Wdr35 – WD repeat-containing protein 35 in Mus musculus [Q8BND3]

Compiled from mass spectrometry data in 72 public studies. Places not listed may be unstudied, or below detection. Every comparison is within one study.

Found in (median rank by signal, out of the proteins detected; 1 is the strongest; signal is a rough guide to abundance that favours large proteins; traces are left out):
- round spermatids: no. 520 of 6100 (2 studies, 240 to 800)
- testis: no. 500 of 5200 (9 studies, middle half 330 to 890)
- podocytes: no. 1800 of 7400 (1 study)
- B16-F10 cells: no. 1800 of 7400 (1 study)
- forebrain: no. 2200 of 7600 (1 study)
- pancreatic epithelial cells: no. 1900 of 5400 (1 study)
- spermatocytes: no. 2200 of 7000 (1 study)
- cortical astrocytes: no. 2200 of 6500 (1 study)
- muscle stem cells: no. 2300 of 6900 (1 study)
- astrocytes: no. 2300 of 6800 (2 studies, 2100 to 2400)
- retina: no. 2400 of 6100 (3 studies, 1200 to 4200)
- spermatogonia: no. 2600 of 7300 (1 study)
- alveolar type 2 cells: no. 2100 of 3700 (1 study)
- embryo head: no. 3000 of 7400 (1 study)
- MIN6 cells: no. 3300 of 8300 (1 study)
- spinal cord stem cell cultures: no. 3200 of 7700 (1 study)
- olfactory bulb: no. 2600 of 4800 (2 studies, 1300 to 4000)
- glomeruli: no. 3800 of 9700 (1 study)
- gastruloids: no. 2900 of 5500 (1 study)
- C2C12 cells: no. 3400 of 7200 (1 study)
- iKras PDAC cells: no. 2900 of 5100 (1 study)
- brain endothelial cells: no. 3500 of 7200 (1 study)
- mIMCD3 cells: no. 3100 of 5400 (1 study)
- primary myoblasts: no. 3300 of 6000 (1 study)
- striatum: no. 4100 of 8800 (1 study)
- calvarial osteoblasts: no. 3100 of 4800 (1 study)
- CD8+ T cells: no. 3900 of 7700 (1 study)
- NSC-34 cells: no. 3600 of 6300 (1 study)
- cortical cultures: no. 2900 of 4200 (1 study)
- thoracic aorta: no. 4100 of 7900 (1 study)
- lung tumor: no. 3600 of 5500 (1 study)
- somites: no. 4300 of 7500 (1 study)
- lung: no. 4600 of 8500 (4 studies, 3200 to 5700)
- kidney: no. 4700 of 8700 (2 studies, 4600 to 4800)
- embryonic fibroblasts: no. 4400 of 7700 (5 studies, 3900 to 6000)
- brain: no. 4900 of 9400 (3 studies, 4500 to 5600)
- posterior presomitic mesoderm: no. 4400 of 7400 (1 study)
- anterior presomitic mesoderm: no. 4500 of 7500 (1 study)
- hippocampus: no. 4800 of 8400 (1 study)
- N9 microglia: no. 4200 of 6300 (1 study)
- embryonic stem cells: no. 4800 of 7200 (2 studies, 4700 to 5000)
- thalamus: no. 5400 of 8800 (1 study)
- pancreatic islets: no. 5500 of 8500 (2 studies, 5400 to 5600)
- primary neurons: no. 5700 of 9200 (1 study)
- cerebral cortex: no. 5800 of 8600 (1 study)
- liver: no. 6500 of 11000 (1 study)
- subcutaneous adipose tissue: no. 6000 of 8700 (1 study)
- visceral adipose tissue: no. 6100 of 8700 (1 study)

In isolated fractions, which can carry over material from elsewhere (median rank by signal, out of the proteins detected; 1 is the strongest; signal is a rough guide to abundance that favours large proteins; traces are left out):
- testis, 80S ribosomes: no. 350 of 1400 (1 study)
- pachytene/diplotene/diakinesis spermatocytes, chromatin: no. 560 of 2000 (1 study)

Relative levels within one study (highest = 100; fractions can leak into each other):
- brain 100, kidney 96, liver 43

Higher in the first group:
- mouse embryonic stem cells (E14TG2a) differentiated towards epiblast-like cells; 24 h of epiblast-like cell induction vs untreated: 3.7-fold (n=4)
- mouse embryonic stem cells (E14TG2a) differentiated towards epiblast-like cells; 72 h of epiblast-like cell induction vs untreated: 5.7-fold (n=4)
- sorted male germ cells from mouse testis; early pachytene vs zygotene spermatocytes: 2.3-fold (n=3)

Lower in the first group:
- mouse embryonic fibroblasts and early iPSC colonies during reprogramming with Yamanaka factors; CYLD-deficient vs wild-type, day 3 of reprogramming: 3.1-fold (n=3)
- neocortex lysate of CD-1 mice; E15.5 vs E14: 2-fold (n=3)
- testis of 11-month-old male mice; human aromatase overexpression (AROM+) vs wild type: 2.2-fold (n=3)
- testis of six-week-old male C57 mice; NHWD870 (4 mg/kg, 3 weeks) vs untreated: 1.5-fold (n=3)

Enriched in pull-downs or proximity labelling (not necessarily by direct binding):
- immunoprecipitates from E11.5 mouse embryos; IFT140 pull-down vs GFP control pull-down, in wild-type embryos: 68-fold (n=6)

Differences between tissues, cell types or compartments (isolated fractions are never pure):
- Mus musculus; liver vs brain: 2.4-fold lower (n=2)
- Mus musculus; outer nuclear layer vs photoreceptor segments, in control mice: 3-fold lower (n=6)

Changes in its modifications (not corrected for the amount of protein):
- S1093 and/or T1096 and/or S1098 phosphorylation (Q8BND3): mouse Ba/F3 pro-B cells expressing JAK2; ruxolitinib and EPO vs EPO alone, wild-type JAK2: 2.6-fold higher (n=4)